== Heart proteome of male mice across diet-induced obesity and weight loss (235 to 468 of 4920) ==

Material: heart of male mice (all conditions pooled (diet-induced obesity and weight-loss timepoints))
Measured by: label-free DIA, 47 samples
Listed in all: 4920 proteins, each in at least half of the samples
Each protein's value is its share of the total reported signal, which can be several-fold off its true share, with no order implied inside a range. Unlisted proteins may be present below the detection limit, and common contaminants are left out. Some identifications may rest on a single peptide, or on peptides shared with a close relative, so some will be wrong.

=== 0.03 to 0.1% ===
Acad10 Acyl-CoA dehydrogenase family member 10 [Q8K370]
Acads Short-chain specific acyl-CoA dehydrogenase, mitochondrial [Q07417]
Acot2 Acyl-coenzyme A thioesterase 2, mitochondrial [Q9QYR9]
Actn4 Alpha-actinin-4 [P57780]
Acyp2 Acylphosphatase-2 [P56375]
Aifm1 Apoptosis-inducing factor 1, mitochondrial [Q9Z0X1]
Aldh4a1 Delta-1-pyrroline-5-carboxylate dehydrogenase, mitochondrial [Q8CHT0]
Anxa2 Annexin A2 [P07356]
Anxa5 Annexin A5 [P48036]
Apoo MICOS complex subunit Mic26 [Q9DCZ4]
Apool MICOS complex subunit Mic27 [Q78IK4]
Atp1a2 Sodium/potassium-transporting ATPase subunit alpha-2 [Q6PIE5]
Atp5if1 ATPase inhibitor, mitochondrial [O35143]
Atp5mc1 ATP synthase F(0) complex subunit C1, mitochondrial [Q9CR84]
Auh Methylglutaconyl-CoA hydratase, mitochondrial [Q9JLZ3]
Bag3 BAG family molecular chaperone regulator 3 [Q9JLV1]
Bcat2 Branched-chain-amino-acid aminotransferase, mitochondrial [O35855]
Bsg Basigin [P18572]
Calm1/Calm2/Calm3 Calmodulin-1 [P0DP26]
Cav1 Caveolin-1 [P49817]
Ccdc51 Mitochondrial potassium channel [Q3URS9]
Cisd1 CDGSH iron-sulfur domain-containing protein 1 [Q91WS0]
Clybl Citramalyl-CoA lyase, mitochondrial [Q8R4N0]
Col4a2 Collagen alpha-2(IV) chain [P08122]
Col6a1 Collagen alpha-1(VI) chain [Q04857]
Col6a2 Collagen alpha-2(VI) chain [Q02788]
Coq8a Atypical kinase COQ8A, mitochondrial [Q60936]
Cox7b Cytochrome c oxidase subunit 7B, mitochondrial [P56393]
Cox7c Cytochrome c oxidase subunit 7C, mitochondrial [P17665]
Crat Carnitine O-acetyltransferase [P47934]
Dhrs4 Dehydrogenase/reductase SDR family member 4 [Q99LB2]
Diaph1 Protein diaphanous homolog 1 [O08808]
Dsp Desmoplakin [E9Q557]
Eef2 Elongation factor 2 [P58252]
Fga Fibrinogen alpha chain [E9PV24]
Fhl2 Four and a half LIM domains protein 2 [O70433]
Fkbp1a Peptidyl-prolyl cis-trans isomerase FKBP1A [P26883]
Flnc Filamin-C [Q8VHX6]
Fth1 Ferritin heavy chain [P09528]
Fundc2 FUN14 domain-containing protein 2 [Q9D6K8]
Fxyd1 Phospholemman [Q9Z239]
Glud1 Glutamate dehydrogenase 1, mitochondrial [P26443]
Gnb2 Guanine nucleotide-binding protein G(I)/G(S)/G(T) subunit beta-2 [P62880]
Gpi Glucose-6-phosphate isomerase [P06745]
Gstp1 Glutathione S-transferase P 1 [P19157]
H1-0 Histone H1.0 [P10922]
Hibadh 3-hydroxyisobutyrate dehydrogenase, mitochondrial [Q99L13]
Hint1 Adenosine 5'-monophosphoramidase HINT1 [P70349]
Hpx Hemopexin [Q91X72]
Hsd17b10 3-hydroxyacyl-CoA dehydrogenase type-2 [O08756]
Hsd17b8 (3R)-3-hydroxyacyl-CoA dehydrogenase [P50171]
Hsdl2 Hydroxysteroid dehydrogenase-like protein 2 [Q2TPA8]
Hspa5 Endoplasmic reticulum chaperone BiP [P20029]
Hspb1 Heat shock protein beta-1 [P14602]
Hspg2 Basement membrane-specific heparan sulfate proteoglycan core protein [Q05793]
Lama2 Laminin subunit alpha-2 [Q60675]
Lamc1 Laminin subunit gamma-1 [P02468]
Lmna Prelamin-A/C [P48678]
Lrpprc Leucine-rich PPR motif-containing protein, mitochondrial [Q6PB66]
Mt-Cyb Cytochrome b [P00158]
Mtnd4 NADH-ubiquinone oxidoreductase chain 4 [P03911]
Mtnd5 NADH-ubiquinone oxidoreductase chain 5 [P03921]
Ndufa3 NADH dehydrogenase [ubiquinone] 1 alpha subcomplex subunit 3 [Q9CQ91]
Ndufb11 NADH dehydrogenase [ubiquinone] 1 beta subcomplex subunit 11, mitochondrial [O09111]
Ndufb2 NADH dehydrogenase [ubiquinone] 1 beta subcomplex subunit 2, mitochondrial [Q9CPU2]
Ndufb5 NADH dehydrogenase [ubiquinone] 1 beta subcomplex subunit 5, mitochondrial [Q9CQH3]
Ndufb9 NADH dehydrogenase [ubiquinone] 1 beta subcomplex subunit 9 [Q9CQJ8]
Ndufs5 NADH dehydrogenase [ubiquinone] iron-sulfur protein 5 [Q99LY9]
Nid1 Nidogen-1 [P10493]
Obscn Obscurin [A2AAJ9]
Park7 Parkinson disease protein 7 homolog [Q99LX0]
Pcca Propionyl-CoA carboxylase alpha chain, mitochondrial [Q91ZA3]
Pfkl ATP-dependent 6-phosphofructokinase, liver type [P12382]
Pfn1 Profilin-1 [P62962]
Plec Plectin [Q9QXS1]
Plin4 Perilipin-4 [O88492]
Ppa2 Inorganic pyrophosphatase 2, mitochondrial [Q91VM9]
Psap Prosaposin [Q61207]
Ran GTP-binding nuclear protein Ran [P62827]
Rdx Radixin [P26043]
Rplp1 Large ribosomal subunit protein P1 [P47955]
Sdhc Succinate dehydrogenase cytochrome b560 subunit, mitochondrial [Q9CZB0]
Sdhd Succinate dehydrogenase [ubiquinone] cytochrome b small subunit, mitochondrial [Q9CXV1]
Serpina1d Alpha-1-antitrypsin 1-4 [Q00897]
Smyd1 Histone-lysine N-methyltransferase Smyd1 [P97443]
Sorbs2 Sorbin and SH3 domain-containing protein 2 [Q3UTJ2]
Sptan1 Spectrin alpha chain, non-erythrocytic 1 [P16546]
Suclg2 Succinate--CoA ligase [GDP-forming] subunit beta, mitochondrial [Q9Z2I8]
Tgm2 Protein-glutamine gamma-glutamyltransferase 2 [P21981]
Tpm2 Tropomyosin beta chain [P58774]
Trim72 Tripartite motif-containing protein 72 [Q1XH17]
Ttr Transthyretin [P07309]
Ugp2 UTP--glucose-1-phosphate uridylyltransferase [Q91ZJ5]
Vcl Vinculin [Q64727]
Vcp Transitional endoplasmic reticulum ATPase [Q01853]
Vwa8 von Willebrand factor A domain-containing protein 8 [Q8CC88]
Ywhae 14-3-3 protein epsilon [P62259]
Ywhaz 14-3-3 protein zeta/delta [P63101]

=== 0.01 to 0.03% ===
Acad8 Isobutyryl-CoA dehydrogenase, mitochondrial [Q9D7B6]
Acadsb Short/branched chain specific acyl-CoA dehydrogenase, mitochondrial [Q9DBL1]
Acsf2 Medium-chain acyl-CoA ligase ACSF2, mitochondrial [Q8VCW8]
Adipoq Adiponectin [Q60994]
Adprhl1 Inactive ADP-ribosyltransferase ARH2 [Q8BGK2]
Ak2 Adenylate kinase 2, mitochondrial [Q9WTP6]
Ak3 GTP:AMP phosphotransferase AK3, mitochondrial [Q9WTP7]
Aqp1 Aquaporin-1 [Q02013]
Arf3/Arf1 ADP-ribosylation factor 3 [P61205]
Asah2 Neutral ceramidase [Q9JHE3]
Bckdha 2-oxoisovalerate dehydrogenase subunit alpha, mitochondrial [P50136]
Bcl2l13 Bcl-2-like protein 13 [P59017]
Calr Calreticulin [P14211]
Canx Calnexin [P35564]
Capza1 F-actin-capping protein subunit alpha-1 [P47753]
Capza2 F-actin-capping protein subunit alpha-2 [P47754]
Capzb F-actin-capping protein subunit beta [P47757]
Cavin2 Caveolae-associated protein 2 [Q63918]
Cbr4 3-oxoacyl-[acyl-carrier-protein] reductase [Q91VT4]
Cdh13 Cadherin-13 [Q9WTR5]
Cfl1 Cofilin-1 [P18760]
Cltc Clathrin heavy chain 1 [Q68FD5]
Cnrip1 CB1 cannabinoid receptor-interacting protein 1 [Q5M8N0]
Col1a1 Collagen alpha-1(I) chain [P11087]
Col1a2 Collagen alpha-2(I) chain [Q01149]
Coq6 Ubiquinone biosynthesis monooxygenase COQ6, mitochondrial [Q8R1S0]
Cox7a2 Cytochrome c oxidase subunit 7A2, mitochondrial [P48771]
Ctnna1 Catenin alpha-1 [P26231]
Ctsd Cathepsin D [P18242]
Cyth3/Cyth2/Cyth1 Cytohesin-3 [O08967]
Dbi Acyl-CoA-binding protein [P31786]
Dbt Lipoamide acyltransferase component of branched-chain alpha-keto acid dehydrogenase complex, mitochondrial [P53395]
Dffa DNA fragmentation factor subunit alpha [O54786]
Dynll2 Dynein light chain 2, cytoplasmic [Q9D0M5]
Eci2 Enoyl-CoA delta isomerase 2 [Q9WUR2]
Eef1a1 Elongation factor 1-alpha 1 [P10126]
Eef1d Elongation factor 1-delta [P57776]
Eef1g Elongation factor 1-gamma [Q9D8N0]
Ehd1 EH domain-containing protein 1 [Q9WVK4]
Ehd2 EH domain-containing protein 2 [Q8BH64]
Ehd4 EH domain-containing protein 4 [Q9EQP2]
Eif4a1 Eukaryotic initiation factor 4A-I [P60843]
Eif5a Eukaryotic translation initiation factor 5A-1 [P63242]
Ephx2 Bifunctional epoxide hydrolase 2 [P34914]
Esd S-formylglutathione hydrolase [Q9R0P3]
Fam162a Protein FAM162A [Q9D6U8]
Fbn1 Fibrillin-1 [Q61554]
Fis1 Mitochondrial fission 1 protein [Q9CQ92]
Fkbp3 Peptidyl-prolyl cis-trans isomerase FKBP3 [Q62446]
Ftl1 Ferritin light chain 1 [P29391]
Gdi2 Rab GDP dissociation inhibitor beta [Q61598]
Glrx Glutaredoxin-1 [Q9QUH0]
Grhpr Glyoxylate reductase/hydroxypyruvate reductase [Q91Z53]
Gsta4 Glutathione S-transferase A4 [P24472]
Gstk1 Glutathione S-transferase kappa 1 [Q9DCM2]
H1-2 Histone H1.2 [P15864]
Hhatl Protein-cysteine N-palmitoyltransferase HHAT-like protein [Q9D1G3]
Hibch 3-hydroxyisobutyryl-CoA hydrolase, mitochondrial [Q8QZS1]
Hint2 Adenosine 5'-monophosphoramidase HINT2 [Q9D0S9]
Hk1 Hexokinase-1 [P17710]
Hk2 Hexokinase-2 [O08528]
Hnrnpa1 Heterogeneous nuclear ribonucleoprotein A1 [P49312]
Hnrnpa2b1 Heterogeneous nuclear ribonucleoproteins A2/B1 [O88569]
Hnrnpk Heterogeneous nuclear ribonucleoprotein K [P61979]
Hsp90b1 Endoplasmin [P08113]
Hspa1b/Hspa1a Heat shock 70 kDa protein 1B [P17879]
Hspb6 Heat shock protein beta-6 [Q5EBG6]
Igkc Immunoglobulin kappa constant [P01837]
Lamb1 Laminin subunit beta-1 [P02469]
Lamb2 Laminin subunit beta-2 [Q61292]
Letm1 Mitochondrial proton/calcium exchanger protein [Q9Z2I0]
Lgals1 Galectin-1 [P16045]
Lypla1 Acyl-protein thioesterase 1 [P97823]
Macrod1 ADP-ribose glycohydrolase MACROD1 [Q922B1]
Maob Amine oxidase [flavin-containing] B [Q8BW75]
Mccc1 Methylcrotonoyl-CoA carboxylase subunit alpha, mitochondrial [Q99MR8]
Mccc2 Methylcrotonoyl-CoA carboxylase beta chain, mitochondrial [Q3ULD5]
Mlycd Malonyl-CoA decarboxylase, mitochondrial [Q99J39]
Mrpl12 Large ribosomal subunit protein bL12m [Q9DB15]
Msn Moesin [P26041]
mt-Co3 Cytochrome c oxidase subunit 3 [P00416]
Mtch2 Mitochondrial carrier homolog 2 [Q791V5]
Mtfp1 Mitochondrial fission process protein 1 [Q9CRB8]
Mtx2 Metaxin-2 [O88441]
Myh3 Myosin-3 [P13541]
Myo1e Unconventional myosin-Ie [E9Q634]
Nceh1 Neutral cholesterol ester hydrolase 1 [Q8BLF1]
Ndufa11 NADH dehydrogenase [ubiquinone] 1 alpha subcomplex subunit 11 [Q9D8B4]
Ndufab1 Acyl carrier protein, mitochondrial [Q9CR21]
Ndufb1 NADH dehydrogenase [ubiquinone] 1 beta subcomplex subunit 1 [P0DN34]
Ndufv3 NADH dehydrogenase [ubiquinone] flavoprotein 3, mitochondrial [Q8BK30]
Nebl Nebulette [Q0II04]
Oat Ornithine aminotransferase, mitochondrial [P29758]
Parvb Beta-parvin [Q9ES46]
Pcbp1 Poly(rC)-binding protein 1 [P60335]
Pccb Propionyl-CoA carboxylase beta chain, mitochondrial [Q99MN9]
Pdia3 Protein disulfide-isomerase A3 [P27773]
Pdk1 [Pyruvate dehydrogenase (acetyl-transferring)] kinase isozyme 1, mitochondrial [Q8BFP9]
Pdk2 [Pyruvate dehydrogenase (acetyl-transferring)] kinase isozyme 2, mitochondrial [Q9JK42]
Pex19 Peroxisomal biogenesis factor 19 [Q8VCI5]
Pgam1 Phosphoglycerate mutase 1 [Q9DBJ1]
Pgm5 Phosphoglucomutase-like protein 5 [Q8BZF8]
Ppif Peptidyl-prolyl cis-trans isomerase F, mitochondrial [Q99KR7]
Ppp2cb Serine/threonine-protein phosphatase 2A catalytic subunit beta isoform [P62715]
Ppp2r1a Serine/threonine-protein phosphatase 2A 65 kDa regulatory subunit A alpha isoform [Q76MZ3]
Pzp Pregnancy zone protein [Q61838]
Rab11b Ras-related protein Rab-11B [P46638]
Rack1 Small ribosomal subunit protein RACK1 [P68040]
Rpl15 Large ribosomal subunit protein eL15 [Q9CZM2]
Rpl22 Large ribosomal subunit protein eL22 [P67984]
Rpl4 Large ribosomal subunit protein uL4 [Q9D8E6]
Rpl6 Large ribosomal subunit protein eL6 [P47911]
Rplp0 Large ribosomal subunit protein uL10 [P14869]
Rplp2 Large ribosomal subunit protein P2 [P99027]
Rps16 Small ribosomal subunit protein uS9 [P14131]
Rps18 Small ribosomal subunit protein uS13 [P62270]
Rps2 Small ribosomal subunit protein uS5 [P25444]
Rps3 Small ribosomal subunit protein uS3 [P62908]
Rps4x Small ribosomal subunit protein eS4 [P62702]
Rps9 Small ribosomal subunit protein uS4 [Q6ZWN5]
Rpsa Small ribosomal subunit protein uS2 [P14206]
Sarnp SAP domain-containing ribonucleoprotein [Q9D1J3]
Scp2 Sterol carrier protein 2 [P32020]
Sdr39u1 Epimerase family protein SDR39U1 [Q5M8N4]
Serpina1c Alpha-1-antitrypsin 1-3 [Q00896]
Sgcd Delta-sarcoglycan [P82347]
Slc16a1 Monocarboxylate transporter 1 [P53986]
Sorbs1 Sorbin and SH3 domain-containing protein 1 [Q62417]
Sptbn1 Spectrin beta chain, non-erythrocytic 1 [Q62261]
Tmem65 Transmembrane protein 65 [Q4VAE3]
Tomm20 Mitochondrial import receptor subunit TOM20 homolog [Q9DCC8]
Tomm22 Mitochondrial import receptor subunit TOM22 homolog [Q9CPQ3]
Ttc27 Tetratricopeptide repeat protein 27 [Q8CD92]
Uba1 Ubiquitin-like modifier-activating enzyme 1 [Q02053]
Ube2n Ubiquitin-conjugating enzyme E2 N [P61089]
Wdr1 WD repeat-containing protein 1 [O88342]